== Protein changes in human cerebral organoids at day 25 compared with day 0 stem cells [1-369 of 1109] ==

Cerebral organoids are grown from human pluripotent stem cells and pass through a neuroepithelial stage before neurons form. This comparison sets organoids at day 25 of differentiation against the undifferentiated day 0 starting cells, using isobaric (TMT) labelling of whole-organoid lysates.

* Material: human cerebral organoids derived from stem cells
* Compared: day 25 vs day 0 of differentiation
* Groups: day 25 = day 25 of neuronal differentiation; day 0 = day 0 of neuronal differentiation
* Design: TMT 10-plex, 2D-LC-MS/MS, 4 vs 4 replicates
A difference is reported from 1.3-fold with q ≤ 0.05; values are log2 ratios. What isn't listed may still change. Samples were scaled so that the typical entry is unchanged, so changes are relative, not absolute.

Of 4735 proteins tested, 517 were higher and 592 lower in “day 25” than in “day 0”.

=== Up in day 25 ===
Symbol	Protein	Log2 ratio	Same direction in	q
H1-3	Histone H1.3	+3.0	2/2	0.002
C5orf24	UPF0461 protein C5orf24	+2.4	2/2	0.003
PSME4	Proteasome activator complex subunit 4	+2.2	4/4	0.04
CD99	CD99 antigen	+2.2	2/2	0.007
H1-2	Histone H1.2	+2.2	4/4	0.01
BRI3BP/ARHGEF17	BRI3-binding protein	+2.1	2/2	0.003
H1-5	Histone H1.5	+2.1	4/4	0.01
H1-4	Histone H1.4	+2.0	4/4	0.01
FBN1	Fibrillin-1	+2.0	4/4	0.006
ABCD1	ATP-binding cassette sub-family D member 1	+1.9	2/2	0.006
DES	Desmin	+1.9	2/2	0.006
IGLON5	IgLON family member 5	+1.8	3/3	0.003
EN2/EN1	Homeobox protein engrailed-2	+1.8	2/2	0.006
MDK	Midkine	+1.8	4/4	0.03
WNT8B	Protein Wnt-8b	+1.8	4/4	0.003
H2AX	Histone H2AX	+1.8	4/4	0.007
H3C1/H3-4	Histone H3.1	+1.7	4/4	0.04
MED6	Mediator of RNA polymerase II transcription subunit 6	+1.7	2/2	0.008
H4C1	Histone H4	+1.7	4/4	0.003
H1-0	Histone H1.0	+1.7	3/3	0.03
CRABP1	Cellular retinoic acid-binding protein 1	+1.6	4/4	0.002
THSD7A	Thrombospondin type-1 domain-containing protein 7A	+1.6	4/4	0.02
TPBG	Trophoblast glycoprotein	+1.6	4/4	0.002
MACROH2A1	Core histone macro-H2A.1	+1.5	4/4	0.02
H2BC21/H2BC11/H2BC3/…	Histone H2B type 2-E	+1.5	4/4	0.01
MACROH2A2	Core histone macro-H2A.2	+1.5	4/4	0.006
H1-10	Histone H1.10	+1.5	4/4	0.02
SLC16A3	Monocarboxylate transporter 4	+1.4	4/4	0.002
RAB32	Ras-related protein Rab-32	+1.4	2/2	0.009
COLEC12	Collectin-12	+1.4	3/3	0.003
EMILIN3	EMILIN-3	+1.4	4/4	0.01
PON2	Serum paraoxonase/arylesterase 2	+1.4	4/4	0.002
WLS	Protein wntless homolog	+1.4	4/4	0.02
LSAMP	Limbic system-associated membrane protein	+1.4	4/4	0.001
JAM3	Junctional adhesion molecule C	+1.4	2/2	0.01
COLGALT2	Procollagen galactosyltransferase 2	+1.3	2/2	0.02
TMTC4	Protein O-mannosyl-transferase TMTC4	+1.3	4/4	0.003
MARCKS	Myristoylated alanine-rich C-kinase substrate	+1.3	4/4	0.002
ELAVL4	ELAV-like protein 4	+1.3	4/4	0.004
PRSS23	Serine protease 23	+1.3	4/4	0.005
SDK2	Protein sidekick-2	+1.3	4/4	0.002
HP1BP3	Heterochromatin protein 1-binding protein 3	+1.3	4/4	0.01
STMN2	Stathmin-2	+1.3	4/4	0.02
CHMP6	Charged multivesicular body protein 6	+1.3	3/3	0.008
HPCAL1/HPCA	Hippocalcin-like protein 1	+1.3	4/4	0.003
H6PD	GDH/6PGL endoplasmic bifunctional protein	+1.3	4/4	0.005
FYTTD1	UAP56-interacting factor	+1.3	2/2	0.007
PRAF2	PRA1 family protein 2	+1.3	4/4	0.002
H2AC14/H2AC12/H2AC11/…	Histone H2A type 1-J	+1.3	4/4	0.04
NCALD	Neurocalcin-delta	+1.2	4/4	0.02
ANXA6	Annexin A6	+1.2	4/4	0.002
MSL3/MSL3B	MSL complex subunit 3	+1.2	4/4	0.007
ITGB8	Integrin beta-8	+1.2	2/2	0.009
BASP1	Brain acid soluble protein 1	+1.2	4/4	0.002
GAP43	Neuromodulin	+1.2	4/4	0.003
ARL6IP6	ADP-ribosylation factor-like protein 6-interacting protein 6	+1.2	2/2	0.02
ZNF280C	Zinc finger protein 280C	+1.2	4/4	0.003
TM7SF2	Delta(14)-sterol reductase TM7SF2	+1.2	3/3	0.004
H2BC4/H2BC12/H2BC14/…	Histone H2B type 1-C/E/F/G/I	+1.2	4/4	0.02
SORCS2	VPS10 domain-containing receptor SorCS2	+1.2	4/4	0.002
JAM2	Junctional adhesion molecule B	+1.2	2/2	0.01
COL3A1	Collagen alpha-1(III) chain	+1.2	3/3	0.01
PIGM	GPI alpha-1,4-mannosyltransferase I, catalytic subunit	+1.2	4/4	0.005
MEST	Mesoderm-specific transcript homolog protein	+1.2	4/4	0.002
MARCKSL1	MARCKS-related protein	+1.2	4/4	0.002
VAMP2	Vesicle-associated membrane protein 2	+1.1	4/4	0.02
ALDH1A1	Aldehyde dehydrogenase 1A1	+1.1	2/2	0.01
CDS2	Phosphatidate cytidylyltransferase 2	+1.1	4/4	0.02
MFAP2	Microfibrillar-associated protein 2	+1.1	4/4	0.007
RTN4R	Reticulon-4 receptor	+1.1	2/2	0.03
CENPB	Major centromere autoantigen B	+1.1	2/2	0.01
CIRBP	Cold-inducible RNA-binding protein	+1.1	4/4	0.002
ZNF771	Zinc finger protein 771	+1.1	2/2	0.04
CNPY4	Protein canopy homolog 4	+1.1	4/4	0.003
SLC41A3/SLC41A1/SLC41A2	Solute carrier family 41 member 3	+1.1	3/3	0.007
LY6H	Lymphocyte antigen 6H	+1.1	3/3	0.03
SUN2	SUN domain-containing protein 2	+1.1	4/4	0.006
ARL6IP5	PRA1 family protein 3	+1.1	4/4	0.002
CLGN	Calmegin	+1.1	4/4	0.006
MECP2	Methyl-CpG-binding protein 2	+1.1	4/4	0.02
FBN2	Fibrillin-2	+1.0	4/4	0.004
BRPF1	Peregrin	+1.0	3/3	0.01
VIM	Vimentin	+1.0	4/4	0.002
SLC2A1	Solute carrier family 2, facilitated glucose transporter member 1	+1.0	4/4	0.002
DPM3	Dolichol-phosphate mannosyltransferase subunit 3	+1.0	3/3	0.04
CBX8	Chromobox protein homolog 8	+1.0	4/4	0.003
BCAP29	B-cell receptor-associated protein 29	+1.0	2/2	0.01
STMN1	Stathmin	+1.0	4/4	0.003
ZNF579	Zinc finger protein 579	+1.0	4/4	0.02
LMNB1	Lamin-B1	+1.0	4/4	0.0009
EFNB1	Ephrin-B1	+1.0	4/4	0.01
SRSF12	Serine/arginine-rich splicing factor 12	+1.0	4/4	0.004
TTC28	Tetratricopeptide repeat protein 28	+1.0	4/4	0.02
TAGLN3	Transgelin-3	+1.0	4/4	0.02
RFX3/RFX2	Transcription factor RFX3	+0.9	2/2	0.02
NEFM	Neurofilament medium polypeptide	+0.9	4/4	0.006
PRPH	Peripherin	+0.9	3/3	0.04
CRELD1	Protein disulfide isomerase CRELD1	+0.9	3/3	0.009
C11orf54	Ester hydrolase C11orf54	+0.9	2/2	0.03
SIAE	Sialate O-acetylesterase	+0.9	4/4	0.005
PTGR3	Prostaglandin reductase 3	+0.9	4/4	0.005
INA	Alpha-internexin	+0.9	4/4	0.003
SLC25A46	Mitochondrial outer membrane protein SLC25A46	+0.9	3/3	0.006
LMNB2	Lamin-B2	+0.9	4/4	0.002
NR2F1	COUP transcription factor 1	+0.9	4/4	0.01
NOVA2	RNA-binding protein Nova-2	+0.9	4/4	0.002
MSI2	RNA-binding protein Musashi homolog 2	+0.9	4/4	0.002
GNAI2	Guanine nucleotide-binding protein G(i) subunit alpha-2	+0.9	4/4	0.002
LBR	Delta(14)-sterol reductase LBR	+0.9	4/4	0.03
ENO3	Beta-enolase	+0.9	2/2	0.01
ELAVL2	ELAV-like protein 2	+0.9	4/4	0.007
MEN1	Menin	+0.9	2/2	0.04
FBXL20	F-box/LRR-repeat protein 20	+0.9	4/4	0.008
HMGB2	High mobility group protein B2	+0.9	4/4	0.005
PHF2	Lysine-specific demethylase PHF2	+0.9	4/4	0.003
HNRNPA0	Heterogeneous nuclear ribonucleoprotein A0	+0.9	4/4	0.005
CELSR2	Cadherin EGF LAG seven-pass G-type receptor 2	+0.9	4/4	0.005
DPCD	Protein DPCD	+0.9	2/2	0.03
MSI1	RNA-binding protein Musashi homolog 1	+0.9	4/4	0.003
TARS3	Threonine--tRNA ligase 2, cytoplasmic	+0.9	4/4	0.01
CERS1	Ceramide synthase 1	+0.9	4/4	0.002
MBD1	Methyl-CpG-binding domain protein 1	+0.9	2/2	0.04
ATF2/ATF7	Cyclic AMP-dependent transcription factor ATF-2	+0.9	3/3	0.008
WNT3	Proto-oncogene Wnt-3	+0.9	4/4	0.03
SLC22A17	Solute carrier family 22 member 17	+0.8	2/2	0.02
GLYR1	Cytokine-like nuclear factor N-PAC	+0.8	4/4	0.007
SCCPDH	Saccharopine dehydrogenase-like oxidoreductase	+0.8	4/4	0.002
CKAP4	Cytoskeleton-associated protein 4	+0.8	4/4	0.002
PLXNA1	Plexin-A1	+0.8	4/4	0.01
HNRNPR	Heterogeneous nuclear ribonucleoprotein R	+0.8	4/4	0.003
DACH1	Dachshund homolog 1	+0.8	4/4	0.02
ADGRG1	Adhesion G-protein coupled receptor G1	+0.8	4/4	0.006
MDC1	Mediator of DNA damage checkpoint protein 1	+0.8	4/4	0.003
RCN1	Reticulocalbin-1	+0.8	4/4	0.002
NTF4	Neurotrophin-4	+0.8	4/4	0.005
TMEM35A	Novel acetylcholine receptor chaperone	+0.8	4/4	0.006
ELAVL3	ELAV-like protein 3	+0.8	4/4	0.005
MAN2C1	Alpha-mannosidase 2C1	+0.8	3/3	0.03
TMED4	Transmembrane emp24 domain-containing protein 4	+0.8	4/4	0.008
GDPD1	Lysophospholipase D GDPD1	+0.8	4/4	0.01
GNS	N-acetylglucosamine-6-sulfatase	+0.8	4/4	0.006
AMER2	APC membrane recruitment protein 2	+0.8	2/2	0.05
TMEFF1	Tomoregulin-1	+0.8	4/4	0.003
MAPK8IP3	C-Jun-amino-terminal kinase-interacting protein 3	+0.8	4/4	0.01
ITGA5	Integrin alpha-5	+0.8	4/4	0.02
PKM	Pyruvate kinase PKM	+0.8	4/4	0.002
NMNAT1	Nicotinamide/nicotinic acid mononucleotide adenylyltransferase 1	+0.8	4/4	0.005
GDAP1	Ganglioside-induced differentiation-associated protein 1	+0.8	4/4	0.02
PRDX2	Peroxiredoxin-2	+0.8	4/4	0.002
HNRNPH3	Heterogeneous nuclear ribonucleoprotein H3	+0.8	4/4	0.002
CENPV	Centromere protein V	+0.8	4/4	0.02
DCXR	L-xylulose reductase	+0.8	4/4	0.002
TENM4	Teneurin-4	+0.8	3/3	0.01
NSD2	Histone-lysine N-methyltransferase NSD2	+0.8	4/4	0.02
NRM	Nurim	+0.8	4/4	0.003
PRXL2A	Peroxiredoxin-like 2A	+0.8	4/4	0.01
GRAMD4	GRAM domain-containing protein 4	+0.8	3/3	0.01
TMSB15B/TMSB15A	Thymosin beta-15B	+0.8	4/4	0.03
GSTM2	Glutathione S-transferase Mu 2	+0.8	4/4	0.02
PLXNB2	Plexin-B2	+0.8	4/4	0.002
POU3F2	POU domain, class 3, transcription factor 2	+0.8	4/4	0.003
TMX4	Thioredoxin-related transmembrane protein 4	+0.8	4/4	0.005
CDH2	Cadherin-2	+0.8	4/4	0.003
ACP2	Lysosomal acid phosphatase	+0.8	4/4	0.01
POMT2	Protein O-mannosyl-transferase 2	+0.8	4/4	0.007
COMMD3	COMM domain-containing protein 3	+0.8	4/4	0.01
ZNF629	Zinc finger protein 629	+0.8	3/3	0.01
BANF1	Barrier-to-autointegration factor	+0.8	4/4	0.003
SMARCD3	SWI/SNF-related matrix-associated actin-dependent regulator of chromatin subfamily D member 3	+0.8	3/3	0.01
CAT	Catalase	+0.7	4/4	0.003
ISYNA1	Inositol-3-phosphate synthase 1	+0.7	4/4	0.006
SCP2	Sterol carrier protein 2	+0.7	4/4	0.002
IDH2	Isocitrate dehydrogenase [NADP], mitochondrial	+0.7	4/4	0.002
TSC22D1	TSC22 domain family protein 1	+0.7	4/4	0.03
MYEF2	Myelin expression factor 2	+0.7	4/4	0.002
DPY19L3	Protein C-mannosyl-transferase DPY19L3	+0.7	3/3	0.005
CRBN	Protein cereblon	+0.7	2/2	0.05
NUMA1		+0.7	4/4	0.003
CAMK2D	Calcium/calmodulin-dependent protein kinase type II subunit delta	+0.7	4/4	0.004
PDCD4	Programmed cell death protein 4	+0.7	4/4	0.03
FN3KRP	Ketosamine-3-kinase	+0.7	3/3	0.02
CNTN2	Contactin-2	+0.7	4/4	0.003
VEZF1	Vascular endothelial zinc finger 1	+0.7	4/4	0.05
FKBP10	Peptidyl-prolyl cis-trans isomerase FKBP10	+0.7	4/4	0.003

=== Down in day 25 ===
Symbol	Protein name	Log2 ratio	Same direction in	q
L1TD1	LINE-1 type transposase domain-containing protein 1	-2.7	4/4	0.0004
EPCAM	Epithelial cell adhesion molecule	-2.6	4/4	0.0002
CGN	Cingulin	-2.4	3/3	0.005
PODXL	Podocalyxin	-2.4	4/4	0.0002
DPPA4	Developmental pluripotency-associated protein 4	-2.3	4/4	0.002
RBPMS	RNA-binding protein with multiple splicing	-2.2	4/4	0.002
CYP2S1	Cytochrome P450 2S1	-2.1	4/4	0.003
TUBA4A	Tubulin alpha-4A chain	-2.1	2/2	0.005
ARID3B/ARID3A	AT-rich interactive domain-containing protein 3B	-2.1	2/2	0.007
SMPDL3B	Acid sphingomyelinase-like phosphodiesterase 3b	-2.0	4/4	0.002
RBPMS2	RNA-binding protein with multiple splicing 2	-2.0	4/4	0.0005
AASS	Alpha-aminoadipic semialdehyde synthase, mitochondrial	-1.9	4/4	0.0002
SNAP23	Synaptosomal-associated protein 23	-1.9	3/3	0.007
APOE	Apolipoprotein E	-1.8	4/4	0.003
PDLIM1	PDZ and LIM domain protein 1	-1.8	3/3	0.009
F11R	Junctional adhesion molecule A	-1.7	4/4	0.003
DDX55	ATP-dependent RNA helicase DDX55	-1.7	4/4	0.0005
CDH1	Cadherin-1	-1.7	2/2	0.006
TJP2	Tight junction protein 2	-1.7	4/4	0.006
LIN28A	Protein lin-28 homolog A	-1.7	4/4	0.003
MAN2A1	Alpha-mannosidase 2	-1.7	3/3	0.003
GJA1	Gap junction alpha-1 protein	-1.7	4/4	0.01
KRT8	Keratin, type II cytoskeletal 8	-1.6	4/4	0.02
ABRACL	Costars family protein ABRACL	-1.6	3/3	0.005
DNMT3B	DNA (cytosine-5)-methyltransferase 3B	-1.6	4/4	0.002
SERPINB9	Serpin B9	-1.6	4/4	0.004
CKAP2	Cytoskeleton-associated protein 2	-1.5	2/2	0.006
UGP2	UTP--glucose-1-phosphate uridylyltransferase	-1.5	4/4	0.003
CHMP2B	Charged multivesicular body protein 2b	-1.5	3/3	0.003
SQSTM1	Sequestosome-1	-1.5	4/4	0.003
MFGE8	Lactadherin	-1.5	4/4	0.003
HLA-A	HLA class I histocompatibility antigen, A alpha chain	-1.4	4/4	0.002
DSP	Desmoplakin	-1.4	3/3	0.01
KRT18	Keratin, type I cytoskeletal 18	-1.4	4/4	0.03
KPNA2	Importin subunit alpha-1	-1.4	4/4	0.002
PLK1	Serine/threonine-protein kinase PLK1	-1.4	4/4	0.002
TRIM71	E3 ubiquitin-protein ligase TRIM71	-1.4	4/4	0.008
FGF2	Fibroblast growth factor 2	-1.4	2/2	0.02
KRT19	Keratin, type I cytoskeletal 19	-1.4	4/4	0.04
NHERF1	Na(+)/H(+) exchange regulatory cofactor NHE-RF1	-1.3	4/4	0.005
BAG2	BAG family molecular chaperone regulator 2	-1.3	3/3	0.004
FTL	Ferritin light chain	-1.3	2/2	0.009
SLC25A21	Mitochondrial 2-oxodicarboxylate carrier	-1.3	2/2	0.02
SLC2A3/SLC2A14	Solute carrier family 2, facilitated glucose transporter member 3	-1.3	4/4	0.008
OAT	Ornithine aminotransferase, mitochondrial	-1.3	4/4	0.002
TAGLN	Transgelin	-1.3	3/3	0.04
SPINT2	Kunitz-type protease inhibitor 2	-1.3	3/3	0.003
CDCA7L	Cell division cycle-associated 7-like protein	-1.3	4/4	0.004
OCIAD2	OCIA domain-containing protein 2	-1.3	4/4	0.004
CNN2	Calponin-2	-1.2	4/4	0.004
COA7	Cytochrome c oxidase assembly factor 7	-1.2	4/4	0.008
POPDC2	Popeye domain-containing protein 2	-1.2	3/3	0.002
SLC39A14	Metal cation symporter ZIP14	-1.2	4/4	0.008
EPHX1	Epoxide hydrolase 1	-1.2	4/4	0.003
COMTD1	Catechol O-methyltransferase domain-containing protein 1	-1.2	2/2	0.02
EIF1AX/EIF1AY	Eukaryotic translation initiation factor 1A, X-chromosomal	-1.2	4/4	0.002
STK26	Serine/threonine-protein kinase 26	-1.2	4/4	0.002
FADS2	Acyl-CoA 6-desaturase	-1.2	4/4	0.0005
POLRMT	DNA-directed RNA polymerase, mitochondrial	-1.1	3/3	0.003
MDN1	Midasin	-1.1	4/4	0.0009
FGD4	FYVE, RhoGEF and PH domain-containing protein 4	-1.1	3/3	0.01
RALGAPA1	Ral GTPase-activating protein subunit alpha-1	-1.1	4/4	0.003
TTK	Dual specificity protein kinase TTK	-1.1	2/2	0.04
INS/INS-IGF2	Insulin	-1.1	4/4	0.002
SAMHD1	Deoxynucleoside triphosphate triphosphohydrolase SAMHD1	-1.1	4/4	0.002
COX7A2L	Cytochrome c oxidase subunit 7A2-like, mitochondrial	-1.1	4/4	0.008
NOB1	RNA-binding protein NOB1	-1.1	4/4	0.002
ARG2	Arginase-2, mitochondrial	-1.1	4/4	0.01
KIF2C	Kinesin-like protein KIF2C	-1.1	4/4	0.002
APRT	Adenine phosphoribosyltransferase	-1.1	4/4	0.002
MOB4	MOB-like protein phocein	-1.1	4/4	0.004
UBE2S	Ubiquitin-conjugating enzyme E2 S	-1.0	3/3	0.004
NACC1	Nucleus accumbens-associated protein 1	-1.0	3/3	0.01
DDX21	Nucleolar RNA helicase 2	-1.0	4/4	0.002
LSR	Lipolysis-stimulated lipoprotein receptor	-1.0	2/2	0.02
EARS2	Nondiscriminating glutamyl-tRNA synthetase EARS2, mitochondrial	-1.0	4/4	0.003
SLC7A1	High affinity cationic amino acid transporter 1	-1.0	2/2	0.01
MRS2	Magnesium transporter MRS2 homolog, mitochondrial	-1.0	2/2	0.02
PUS1	Pseudouridylate synthase 1 homolog	-1.0	4/4	0.003
DNAJC7	DnaJ homolog subfamily C member 7	-1.0	4/4	0.008
MRPS35	Small ribosomal subunit protein mS35	-1.0	4/4	0.04
HSPE1	10 kDa heat shock protein, mitochondrial	-1.0	4/4	0.003
S100A11	Protein S100-A11	-1.0	3/3	0.007
GMDS	GDP-mannose 4,6 dehydratase	-1.0	4/4	0.002
FASTKD2	FAST kinase domain-containing protein 2, mitochondrial	-1.0	2/2	0.02
RRAS2	Ras-related protein R-Ras2	-1.0	4/4	0.008
NOP16	Nucleolar protein 16	-1.0	4/4	0.004
BTF3	Transcription factor BTF3	-1.0	4/4	0.04
RIF1	Telomere-associated protein RIF1	-1.0	4/4	0.003
FAR1	Fatty acyl-CoA reductase 1	-1.0	3/3	0.006
GLS	Glutaminase kidney isoform, mitochondrial	-1.0	4/4	0.007
CEBPZ	CCAAT/enhancer-binding protein zeta	-1.0	4/4	0.002
TRIM25	E3 ubiquitin/ISG15 ligase TRIM25	-1.0	4/4	0.003
DDX28	Probable ATP-dependent RNA helicase DDX28	-1.0	3/3	0.008
IGSF1	Immunoglobulin superfamily member 1	-0.9	2/2	0.03
ITPK1	Inositol-tetrakisphosphate 1-kinase	-0.9	4/4	0.003
TPM1	Tropomyosin alpha-1 chain	-0.9	4/4	0.008
RAB39A	Ras-related protein Rab-39A	-0.9	4/4	0.002
ALPL	Alkaline phosphatase, tissue-nonspecific isozyme	-0.9	4/4	0.04
PRODH	Proline dehydrogenase 1, mitochondrial	-0.9	3/3	0.01
GRSF1	G-rich sequence factor 1	-0.9	4/4	0.002
SCAMP2	Secretory carrier-associated membrane protein 2	-0.9	2/2	0.03
YRDC	Threonylcarbamoyl-AMP synthase	-0.9	3/3	0.005
FHL3	Four and a half LIM domains protein 3	-0.9	2/2	0.03
CBS	Cystathionine beta-synthase	-0.9	4/4	0.01
TMEM165	Putative divalent cation/proton antiporter TMEM165	-0.9	3/3	0.007
PCDH1	Protocadherin-1	-0.9	2/2	0.04
ERBB2	Receptor tyrosine-protein kinase erbB-2	-0.9	3/3	0.007
MTHFD2	Bifunctional methylenetetrahydrofolate dehydrogenase/cyclohydrolase, mitochondrial	-0.9	4/4	0.01
LGMN	Legumain	-0.9	4/4	0.02
GOLM1	Golgi membrane protein 1	-0.9	3/3	0.003
SYPL1	Synaptophysin-like protein 1	-0.9	2/2	0.009
ACLY	ATP-citrate synthase	-0.9	4/4	0.002
PIK3C2A	Phosphatidylinositol 4-phosphate 3-kinase C2 domain-containing subunit alpha	-0.9	4/4	0.008
PAWR	PRKC apoptosis WT1 regulator protein	-0.9	4/4	0.01
SELENOI	Ethanolaminephosphotransferase 1	-0.9	3/3	0.005
EDIL3	EGF-like repeat and discoidin I-like domain-containing protein 3	-0.9	4/4	0.002
CKMT1A	Creatine kinase U-type, mitochondrial	-0.9	4/4	0.004
TRAP1	Heat shock protein 75 kDa, mitochondrial	-0.9	4/4	0.002
MTHFD1L	Monofunctional C1-tetrahydrofolate synthase, mitochondrial	-0.9	4/4	0.002
COX5A	Cytochrome c oxidase subunit 5A, mitochondrial	-0.9	4/4	0.003
DNAJC2	DnaJ homolog subfamily C member 2	-0.9	4/4	0.008
POLR1B	DNA-directed RNA polymerase I subunit RPA2	-0.9	2/2	0.02
GOPC	Golgi-associated PDZ and coiled-coil motif-containing protein	-0.9	4/4	0.003
MCM3	DNA replication licensing factor MCM3	-0.9	4/4	0.002
THY1	Thy-1 membrane glycoprotein	-0.9	4/4	0.01
SLC1A5	Neutral amino acid transporter B(0)	-0.9	4/4	0.02
KIF11	Kinesin-like protein KIF11	-0.9	3/3	0.01
PRORP	Mitochondrial ribonuclease P catalytic subunit	-0.9	2/2	0.04
GADD45GIP1	Large ribosomal subunit protein mL64	-0.9	4/4	0.02
TXLNG	Gamma-taxilin	-0.9	4/4	0.009
CLUH	Clustered mitochondria protein homolog	-0.9	4/4	0.005
HSPA9	Stress-70 protein, mitochondrial	-0.8	4/4	0.002
TJP1	Tight junction protein 1	-0.8	4/4	0.003
ACACA	Acetyl-CoA carboxylase 1	-0.8	4/4	0.002
CSDE1	Cold shock domain-containing protein E1	-0.8	4/4	0.003
TIMM8B	Mitochondrial import inner membrane translocase subunit Tim8 B	-0.8	3/3	0.04
PPIB	Peptidyl-prolyl cis-trans isomerase B	-0.8	4/4	0.002
SALL2	Sal-like protein 2	-0.8	4/4	0.007
NUMB	Protein numb homolog	-0.8	4/4	0.02
GPT2	Alanine aminotransferase 2	-0.8	4/4	0.004
PDLIM7	PDZ and LIM domain protein 7	-0.8	2/2	0.03
WDR43	WD repeat-containing protein 43	-0.8	4/4	0.002
ERP29	Endoplasmic reticulum resident protein 29	-0.8	4/4	0.003
AKAP1	A-kinase anchor protein 1, mitochondrial	-0.8	4/4	0.006
ANXA3	Annexin A3	-0.8	2/2	0.03
GALNT7	N-acetylgalactosaminyltransferase 7	-0.8	4/4	0.01
HSPD1	60 kDa heat shock protein, mitochondrial	-0.8	4/4	0.005
SPART	Spartin	-0.8	4/4	0.03
RNF213	E3 ubiquitin-protein ligase RNF213	-0.8	3/3	0.04
YTHDC2	3'-5' RNA helicase YTHDC2	-0.8	3/3	0.02
SLIRP	SRA stem-loop-interacting RNA-binding protein, mitochondrial	-0.8	4/4	0.005
SLC3A2	Amino acid transporter heavy chain SLC3A2	-0.8	4/4	0.002
SLC5A6	Sodium-dependent multivitamin transporter	-0.8	4/4	0.01
PLCB3	1-phosphatidylinositol 4,5-bisphosphate phosphodiesterase beta-3	-0.8	4/4	0.01
IRS2	Insulin receptor substrate 2	-0.8	3/3	0.02
UTP14A	U3 small nucleolar RNA-associated protein 14 homolog A	-0.8	4/4	0.003
CECR2	Chromatin remodeling regulator CECR2	-0.8	2/2	0.03
NPM1	Nucleophosmin	-0.8	4/4	0.002
PLS3	Plastin-3	-0.8	4/4	0.03
NASP	Nuclear autoantigenic sperm protein	-0.8	4/4	0.006
LAMC1	Laminin subunit gamma-1	-0.8	4/4	0.007
MRPS9	Small ribosomal subunit protein uS9m	-0.8	4/4	0.002
CDK1	Cyclin-dependent kinase 1	-0.8	4/4	0.002
HACL1	2-hydroxyacyl-CoA lyase 1	-0.8	3/3	0.005
PRDX1	Peroxiredoxin-1	-0.8	4/4	0.006
MTHFD1	C-1-tetrahydrofolate synthase, cytoplasmic	-0.8	4/4	0.005
EIF5A/EIF5AL1	Eukaryotic translation initiation factor 5A-1	-0.8	4/4	0.003
CLPX	ATP-dependent clpX-like chaperone, mitochondrial	-0.8	2/2	0.01
DNAJA2	DnaJ homolog subfamily A member 2	-0.8	4/4	0.002
RRM2	Ribonucleoside-diphosphate reductase subunit M2	-0.8	2/2	0.02
NDUFA12	NADH dehydrogenase [ubiquinone] 1 alpha subcomplex subunit 12	-0.8	4/4	0.02
MRPS28	Small ribosomal subunit protein bS1m	-0.8	2/2	0.02
RAB13	Ras-related protein Rab-13	-0.8	4/4	0.005
MED22	Mediator of RNA polymerase II transcription subunit 22	-0.8	2/2	0.05
DBT	Lipoamide acyltransferase component of branched-chain alpha-keto acid dehydrogenase complex, mitochondrial	-0.8	4/4	0.005
GRPEL1	GrpE protein homolog 1, mitochondrial	-0.8	4/4	0.005
PNPT1	Polyribonucleotide nucleotidyltransferase 1, mitochondrial	-0.8	4/4	0.002
BSG	Basigin	-0.7	4/4	0.002
TTF2	Transcription termination factor 2	-0.7	2/2	0.05
WDR75	WD repeat-containing protein 75	-0.7	4/4	0.003
PCK2	Phosphoenolpyruvate carboxykinase [GTP], mitochondrial	-0.7	4/4	0.005
NME4	Nucleoside diphosphate kinase, mitochondrial	-0.7	4/4	0.005
PARN	Poly(A)-specific ribonuclease PARN	-0.7	4/4	0.006
DHCR24	Delta(24)-sterol reductase	-0.7	4/4	0.002

Stem-cell and epithelial proteins such as L1TD1, DPPA4, LIN28A, DNMT3B, EPCAM, E-cadherin and tight-junction components fall, while regional patterning factors such as WNT8B and engrailed rise, marking early brain-like identity. Linker and core histones, especially H1 variants, are prominent among the increases at this stage; this rise is largely not sustained at later time points. Desmin and fibrillin-1 also rise, suggesting some non-neural cells within the organoids. The four replicates per group are two technical runs of each of two biological replicates.